**m-AAA protease-interacting protein 1, mitochondrial (Maip1) in Mus musculus**

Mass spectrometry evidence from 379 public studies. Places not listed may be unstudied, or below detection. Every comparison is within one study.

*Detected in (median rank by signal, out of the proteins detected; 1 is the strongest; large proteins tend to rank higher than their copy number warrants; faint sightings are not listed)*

left ventricle  no. 1300 of 4800 (5 studies, 1200 to 2500)
right ventricle  no. 1300 of 4900 (3 studies, 1300 to 2300)
NSC-34 cells  no. 1600 of 6300 (1 study)
cardiomyocytes  no. 1300 of 3900 (2 studies, 830 to 1800)
quadriceps muscle  no. 1300 of 4000 (3 studies, 1100 to 2700)
gastric epithelial cells  no. 1400 of 4400 (1 study)
spinal cord neural stem cells  no. 1600 of 5400 (1 study)
hepatocytes  no. 1600 of 4900 (4 studies, 1100 to 2000)
astrocytes  no. 1800 of 6200 (1 study)
sperm  no. 1500 of 4200 (3 studies, 200 to 1900)
pancreatic islets  no. 2200 of 8400 (3 studies, 2200 to 4400)
brown adipose tissue  no. 1700 of 4700 (8 studies, middle half 1500 to 1700)
heart  no. 1600 of 4000 (28 studies, middle half 1400 to 1900)
Neuro-2a cells  no. 2200 of 7200 (2 studies, 1700 to 2800)
hepatoma cells  no. 2500 of 8600 (1 study)
heart left ventricle  no. 1700 of 4200 (5 studies, 520 to 2200)
skeletal muscle fibers  no. 1200 of 1800 (1 study)
heart infarct border zone  no. 1500 of 2900 (1 study)
extensor digitorum longus muscle  no. 1600 of 3400 (2 studies, 1100 to 2100)
kidney  no. 2100 of 5700 (21 studies, middle half 1700 to 2500)
adipose tissue  no. 2200 of 6500 (1 study)
B16 cells  no. 2100 of 5600 (1 study)
blastocyst  no. 2100 of 5200 (2 studies, 2000 to 2300)
skeletal muscle  no. 1800 of 3800 (7 studies, 1300 to 3200)
soleus muscle  no. 2000 of 4800 (5 studies, 1100 to 3200)
cortex  no. 2400 of 6700 (1 study)
spinal cord stem cell cultures  no. 2100 of 4900 (1 study)
morula  no. 2000 of 4300 (2 studies, 1900 to 2100)
subcutaneous adipose tissue  no. 2900 of 8700 (1 study)
glomerulus  no. 2400 of 6100 (3 studies, 2400 to 3400)
LLC cells  no. 2300 of 5500 (1 study)
kidney tubules  no. 2400 of 6100 (2 studies, 2300 to 2600)
cerebral microvessels  no. 1500 of 2300 (1 study)
pancreatic cancer cells  no. 2700 of 7100 (1 study)
liver  no. 2300 of 5200 (68 studies, middle half 1900 to 2700)
KP-1 cells  no. 1900 of 3600 (1 study)
hematopoietic progenitor cells  no. 2700 of 6600 (1 study)
hypothalamus  no. 2700 of 6700 (4 studies, 2100 to 3200)
visceral adipose tissue  no. 3100 of 8700 (1 study)
pancreas  no. 2900 of 7400 (2 studies, 2700 to 3000)
muscle  no. 2000 of 3500 (2 studies, 1900 to 2000)
colon epithelium (Mus musculus with Citrobacter rodentium)  no. 2700 of 6300 (1 study)
left atrium  no. 2400 of 5300 (2 studies, 1700 to 3200)
thalamus  no. 3200 of 8800 (1 study)
N9 microglia  no. 2700 of 6300 (1 study)
intestinal epithelial cells  no. 2900 of 7300 (1 study)
fibroblasts  no. 3100 of 7900 (1 study)
gastrocnemius muscle  no. 2200 of 4100 (3 studies, 1900 to 2500)
diaphragm  no. 2700 of 6100 (1 study)
MH22a cells  no. 2800 of 6300 (1 study)
circle of Willis  no. 2200 of 4000 (1 study)
IMG microglial cells  no. 3100 of 7700 (2 studies)
nucleus accumbens  no. 2600 of 5400 (1 study)
tibialis anterior muscle  no. 2000 of 3000 (1 study)
CD4+ T cells  no. 3100 of 7100 (3 studies, 2700 to 4400)
C2C12 cells  no. 3100 of 7200 (1 study)
cortical neurons  no. 3000 of 6500 (2 studies, 2700 to 3300)
late 2-cell embryo  no. 2700 of 5200 (2 studies, 2300 to 3000)
right atrium  no. 2700 of 5500 (2 studies, 2200 to 3300)
Pfa1 cells  no. 2400 of 4100 (1 study)
KPK cells  no. 2300 of 3700 (1 study)
intestinal organoids  no. 2700 of 5300 (2 studies, 2700 to 2800)
brain  no. 2900 of 6000 (23 studies, middle half 2400 to 3300)
primary hepatocytes  no. 2600 of 4900 (2 studies, 2200 to 3100)
MII oocytes  no. 2800 of 5200 (2 studies, 2700 to 2800)
primary neurons  no. 3600 of 9200 (1 study)
epididymal white adipose tissue  no. 3200 of 6700 (2 studies, 2600 to 3700)
immortalized macrophages  no. 2700 of 4900 (1 study)
hippocampus  no. 3000 of 5800 (19 studies, middle half 2500 to 3500)
cerebral cortex  no. 3300 of 6800 (7 studies, 2600 to 4000)
late 1-cell embryo  no. 2900 of 5200 (2 studies, 2700 to 3100)
cortical astrocytes  no. 3200 of 6500 (1 study)
reprogrammed hepatocytes  no. 2500 of 3800 (1 study)
embryonic stem cells  no. 3200 of 6400 (11 studies, middle half 3000 to 4500)
CD8+ T cells  no. 3300 of 6900 (8 studies, middle half 3000 to 4000)
GT1-7 cells  no. 2600 of 4200 (1 study)
colon  no. 3800 of 8800 (3 studies, 3300 to 4600)
cancer-associated fibroblasts  no. 3000 of 5500 (1 study)
RAW264.7 cells  no. 3100 of 5700 (2 studies, 2200 to 3900)
Hepa 1-6 cells  no. 3600 of 7800 (1 study)
colon epithelial cells  no. 3400 of 6800 (3 studies, 2300 to 3800)
gonadal white adipocytes  no. 3600 of 7600 (1 study)
forebrain  no. 3600 of 7600 (1 study)
Hoxb8-derived neutrophils  no. 2600 of 3900 (1 study)
jejunum  no. 3600 of 7600 (2 studies, 2300 to 5000)
stomach  no. 3700 of 7700 (3 studies, 2700 to 4300)
striatum  no. 3400 of 6500 (5 studies, 2700 to 4500)
brain endothelial cells  no. 3000 of 4900 (4 studies, 1500 to 3800)
cerebellum  no. 3500 of 6600 (5 studies, 2100 to 4600)
lung  no. 3800 of 7900 (7 studies, 2200 to 5200)
spinal cord macrophages  no. 3900 of 8400 (1 study)
prefrontal cortex  no. 3200 of 5600 (2 studies, 3200 to 3300)
calvaria  no. 2900 of 4600 (1 study)
AML12 cells  no. 3300 of 5800 (2 studies, 2500 to 4100)
LM3 cells  no. 3300 of 5800 (1 study)
forearm bone  no. 3500 of 6400 (1 study)
neural progenitor cells  no. 3400 of 6300 (1 study)
MutuDC cells  no. 3500 of 6400 (1 study)
small intestine epithelium  no. 3100 of 4900 (1 study)
small intestine  no. 3700 of 6900 (1 study)
retina  no. 3100 of 4800 (7 studies, 2000 to 3900)
lymph node T cells  no. 3700 of 7000 (1 study)
dentate gyrus  no. 3100 of 4700 (1 study)
bEnd.3 cells  no. 3300 of 5300 (2 studies, 3100 to 3400)
hippocampal neurons  no. 3800 of 7300 (2 studies, 3400 to 4200)
immortalized bone marrow-derived macrophages  no. 3600 of 6300 (1 study)
femur  no. 3600 of 6200 (1 study)
thymus  no. 4000 of 7900 (2 studies, 3700 to 4400)
thoracic aorta  no. 4100 of 7900 (1 study)
microglia  no. 3800 of 7000 (5 studies, 3000 to 4900)
frontal cortex  no. 3400 of 5400 (2 studies, 2900 to 3800)
intestine  no. 4100 of 7800 (2 studies, 3500 to 4600)
γδT17 cells  no. 3600 of 6100 (1 study)
Hoxb8 progenitor cells  no. 3200 of 4800 (1 study)
glomeruli  no. 4600 of 9700 (1 study)
BV-2 cells  no. 3700 of 6200 (3 studies, 3000 to 4100)
subcutaneous white adipose tissue  no. 3700 of 6100 (3 studies, 3300 to 3900)
pancreatic cancer organoids  no. 3400 of 5100 (1 study)
bone marrow-derived macrophages  no. 3700 of 6200 (3 studies, 3600 to 4000)
NIH-3T3 cells  no. 3900 of 6800 (2 studies)
pancreatic epithelial cells  no. 3500 of 5400 (1 study)
gonadal adipose tissue  no. 3800 of 6400 (1 study)
ovary  no. 4200 of 7900 (1 study)
B16-F10 cells  no. 4100 of 7400 (1 study)
lung fibroblasts  no. 4100 of 7100 (1 study)
macrophages  no. 3600 of 5500 (2 studies, 3500 to 3700)
testis  no. 4400 of 8400 (3 studies, 2600 to 4900)
dorsal root ganglion  no. 4600 of 8800 (2 studies, 4200 to 5000)
round spermatids  no. 4100 of 7000 (1 study)
paw skin  no. 4100 of 6900 (2 studies, 3700 to 4400)
J774A.1 cells  no. 3800 of 5900 (1 study)
neural retina  no. 3900 of 6200 (2 studies, 3000 to 4800)
spleen  no. 4500 of 8200 (6 studies, 2300 to 4800)
B cells  no. 4200 of 7000 (2 studies, 3900 to 4500)
T cells  no. 4100 of 6800 (2 studies, 3500 to 4800)
embryonic fibroblasts  no. 4300 of 7300 (8 studies, middle half 3900 to 4400)
blood progenitor cells  no. 4600 of 8300 (1 study)
muscle stem cells  no. 4200 of 6900 (1 study)
somites  no. 4400 of 7500 (1 study)
embryo head  no. 4400 of 7400 (1 study)
tenocytes  no. 4000 of 6200 (1 study)
posterior presomitic mesoderm  no. 4400 of 7400 (1 study)
kidney glomerulus  no. 4800 of 8800 (1 study)
cytotoxic T cells  no. 4200 of 6700 (4 studies, 3800 to 4600)
Ba/F3 cells  no. 3900 of 5700 (1 study)
primary myoblasts  no. 4100 of 6000 (1 study)
activated B cells  no. 4600 of 7800 (2 studies, 4500 to 4700)
MIN6 cells  no. 4800 of 8300 (1 study)
anterior presomitic mesoderm  no. 4600 of 7500 (1 study)
cultured microglia  no. 4600 of 7000 (1 study)
ML-1 cells  no. 4600 of 7000 (1 study)
large intestine  no. 4700 of 7300 (1 study)
spermatogonia  no. 4700 of 7300 (1 study)
hippocampal graft (Homo sapiens with Mus musculus)  no. 4900 of 7600 (1 study)
sciatic nerve  no. 4700 of 7000 (3 studies, 4000 to 4800)
Th2 cells  no. 4900 of 7100 (1 study)

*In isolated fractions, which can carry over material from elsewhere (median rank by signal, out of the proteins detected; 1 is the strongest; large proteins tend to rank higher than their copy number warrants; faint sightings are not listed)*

heart, mitochondria  no. 420 of 3000 (1 study)
brown adipose tissue, mitochondria  no. 910 of 4300 (1 study)
gastrocnemius muscle, soluble fraction  no. 1200 of 4300 (1 study)
small intestinal epithelial cells, membranes  no. 1400 of 6400 (1 study)
liver, cytoplasm  no. 1900 of 6600 (1 study)
brain microvessels, microvascular fragments  no. 2300 of 9100 (1 study)
hippocampus, synaptosomes  no. 2200 of 8100 (1 study)
bone marrow, membranes  no. 2600 of 8900 (1 study)

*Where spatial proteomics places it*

mitochondrion  liver, E14TG2a cells

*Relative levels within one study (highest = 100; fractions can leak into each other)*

right ventricle 100, left ventricle 81, left atrium 50, right atrium 50
heart 100, brain 63, bone marrow 63, liver 62, down to large intestine 36
dorsal spinal cord 100, paw skin 73, sciatic nerve 67, dorsal root ganglion 47
fractions of 4T1 cells: blebbisomes 100, motile vesicles 81, 2800 g pellet 31, large extracellular vesicles 10

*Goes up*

TLR9 ligand added vs none, in Rock1 knockout B cells stimulated with anti-IgM and anti-CD40 — splenic CD23+ B cells from mice, purified and stimulated in vitro — 1.4x (n=4)
quizartinib (24 h) vs untreated — mouse Ba/F3 cells expressing FLT3-ITD with the insertion in the juxtamembrane domain — 1.8x (n=4)
FOXO inhibitor vs none, both with L-carnitine under mTOR inhibitor for 2 days — single pre-implantation mouse embryos — 1.6x (n=4)
4 weeks vs 1 week of age — brain of C57BL/6J mice — 1.7x (n=9)
day 3 vs day 0 of reprogramming, wild-type — mouse embryonic fibroblasts and early iPSC colonies during reprogramming with Yamanaka factors — 1.6x (n=3)
COX10 knockout vs wild type — gastrocnemius muscle of adult male mice — 2x (n=3)
Ssbp1 knockout vs control — ultrapure mitochondria isolated from hearts of 17-week-old mice — 1.8x (n=5)
Polrmt knockout vs control — Percoll-purified mitochondria from hearts of mice — 1.7x (n=9)
Tfam knockout vs control — Percoll-purified mitochondria from hearts of mice — 1.8x (n=2)
Mterf4 knockout vs control — Percoll-purified mitochondria from hearts of mice — 2.4x (n=4)
Lrpprc knockout vs control — Percoll-purified mitochondria from hearts of mice — 1.6x (n=3)
Mycobacterium tuberculosis infection (MOI 5, 24 h) vs uninfected — J774.2 mouse macrophage cells — 2.1x (n=3)
4 weeks vs 1 week of age — kidney of C57BL/6J mice — 1.8x (n=10)
NPLC0393 vs no NPLC0393, both with CCl4 — liver of male C57BL/6 mice — 1.4x (n=3)
24 h 2D culture of primary hepatocytes vs whole liver — primary hepatocytes isolated from liver of adult male C57BL/6NTac mice and 2D-cultured vs liver of adult male C57BL/6NTac mice — 1.9x (n=8)
Mfn2 knockout vs control, at 8 weeks — YFP-high sorted Purkinje neurons of mice — 2x (n=3)
zygotene vs leptotene spermatocytes — sorted male germ cells from mouse testis — 1.6x (n=3)
early pachytene vs zygotene spermatocytes — sorted male germ cells from mouse testis — 1.6x (n=3)
cold (5 °C) vs thermoneutral (30 °C), 3 weeks — subcutaneous white adipose tissue of male C57BL/6J mice — 2.1x (n=5)

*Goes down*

cold (6 °C) for 3 days vs thermoneutrality (30 °C) — crude mitochondrial fraction from brown adipose tissue of adult mice — quantified only in thermoneutral (n=3)
cold (6 °C) for 7 days vs thermoneutrality (30 °C) — crude mitochondrial fraction from brown adipose tissue of adult mice — quantified only in thermoneutral (n=3)
Usp30 knockout vs wild type, IL-2 maintained — in vitro activated cytotoxic T lymphocytes from mouse, maintained in IL-2 — 5.1x (n=4)
Usp30 knockout vs wild type, both restimulated with anti-CD3 for 4.5 h — in vitro activated cytotoxic T lymphocytes from mouse, maintained in IL-2 — 3x (n=4)
Usp30 knockout vs wild type, both restimulated with anti-CD3 for 4.5 h plus cycloheximide — in vitro activated cytotoxic T lymphocytes from mouse, maintained in IL-2 — 3.9x (n=4)
epiblast-like stem cells (72 h) vs 2iL ground state — mouse E14Tg2a embryonic stem cells — 2.3x (n=3)
2iL to serum/LIF for 1 day vs 2iL — mouse E14Tg2a embryonic stem cells — 2x (n=3)
2iL to serum/LIF for 3 days vs 2iL — mouse E14Tg2a embryonic stem cells — 2.1x (n=3)
2iL to serum/LIF for 7 days vs 2iL — mouse E14Tg2a embryonic stem cells — quantified only in 2iL ground state (n=3)
muscle-specific Taz knockout vs wild type, both on high-fat diet with fish oil — gastrocnemius muscle of adult male mice — 1.8x (n=4)
heterozygous Chchd10 mutant knock-in vs wild type — heart tissue of mice — 1.6x (n=4)
unilateral ureteral obstruction vs sham operation — kidney of adult mice — 3.5x (n=5)
Pkp2 conditional knockout vs control — right ventricle of mice — 1.4x (n=5)

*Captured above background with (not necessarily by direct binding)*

Twinkle-K320E-APEX2 vs empty vector — APEX2 proximity-labelling streptavidin pull-downs from mouse C2C12 myoblasts — quantified only in K320E-APEX2 (n=3)
DBT antibody IP vs IgG IP, wild-type mice — anti-DBT immunoprecipitates from heart lysates of mice — quantified only in DBT IP WT (n=3)

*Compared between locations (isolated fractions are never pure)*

MoVes vs small EVs — extracellular vesicles from mouse 4T1 breast cancer cells — quantified only in MoVes (n=3)
MoVes vs large EVs — extracellular vesicles from mouse 4T1 breast cancer cells — 7.1x higher (n=3)
dorsal spinal cord vs dorsal root ganglia — Mus musculus — 2.2x higher (n=6)
left atrium vs left ventricle — heart tissue of mice — 1.6x lower (n=3)
lung vs liver, ZT10 — Mus musculus nuclear extract — 3.1x lower (n=3)
outer nuclear layer vs photoreceptor segments, in control mice — Mus musculus — 8.4x lower (n=6)
right atrium vs right ventricle — heart tissue of mice — 2x lower (n=3)